Title: Proteins co-immunoprecipitated with HA-tagged TvTom40-2 from crosslinked Trichomonas vaginalis hydrogenosomes

Hydrogenosomes are anaerobic, mitochondria-related organelles of the parasite Trichomonas vaginalis. They have no genome, so every protein they contain must be imported across the outer membrane. TvTom40-2 is the β-barrel channel of the parasite's translocase of the outer membrane (TOM). Hydrogenosomes from a strain expressing HA-tagged TvTom40-2 were crosslinked and solubilised, then pulled down with anti-HA antibody, and the eluates were compared with the same pull-down from wild-type hydrogenosomes that carry no tagged protein.

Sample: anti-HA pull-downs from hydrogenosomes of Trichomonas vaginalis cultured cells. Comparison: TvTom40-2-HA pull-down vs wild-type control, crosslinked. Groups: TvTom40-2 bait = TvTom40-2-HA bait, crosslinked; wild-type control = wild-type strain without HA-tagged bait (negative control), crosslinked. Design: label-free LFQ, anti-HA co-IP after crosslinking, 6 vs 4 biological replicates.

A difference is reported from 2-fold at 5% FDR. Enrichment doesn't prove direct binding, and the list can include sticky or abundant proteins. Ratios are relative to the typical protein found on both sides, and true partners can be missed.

Of 123 proteins tested, 18 were enriched.

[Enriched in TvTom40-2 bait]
TVAG_332970, Uncharacterized protein [870×, 6/6 agree]
TVAG_211490, Peptidase dimerisation domain containing protein [16×, 6/6 agree]
TVAG_433790, Clan MH, family M20, peptidase T-like metallopeptidase [14×, 6/6 agree]
TVAG_178100, Bacterial surface antigen (D15) domain-containing protein [11×, 6/6 agree]
TVAG_137270, CS domain-containing protein [5.8×, 6/6 agree]
TVAG_216170, Uncharacterized protein [5.6×, 6/6 agree]
TVAG_283120, Uncharacterized protein [5×, 6/6 agree]
TVAG_104250, Hydrogenosomal membrane protein Hmp35 [4.9×, 6/6 agree]
TVAG_450220, Uncharacterized protein [4.7×, 6/6 agree]
TVAG_237680, ADP,ATP carrier protein, putative [4.2×, 6/6 agree]
TVAG_026100, Uncharacterized protein [4.2×, 6/6 agree]
TVAG_321010, AMP dependent ligase/synthetase, putative [3.6×, 6/6 agree]
TVAG_031860, Uncharacterized protein [3.6×, 6/6 agree]
TVAG_118780, calmodulin, putative [3.4×, 6/6 agree]
TVAG_051820, tricarboxylate transport protein, putative [2.8×, 6/6 agree]
TVAG_169060, GTPase_rho, putative [2.7×, 3/3 agree]
TVAG_195900, Uncharacterized protein [2.6×, 6/6 agree]

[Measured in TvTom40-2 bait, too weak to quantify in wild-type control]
TVAG_341190, Uncharacterized protein [6/6 replicates]

Besides the bait itself, the enriched proteins include Sam50 (the D15-domain β-barrel of the sorting and assembly machinery), the tail-anchored CS-domain receptor Tom46, the small outer membrane protein Homp19 (TVAG_283120) and the membrane protein Hmp35, which together fit a TOM complex associated with SAM. Two peptidase-family proteins are also strongly enriched. Their link to protein import is unclear, and they may be nonspecific binders.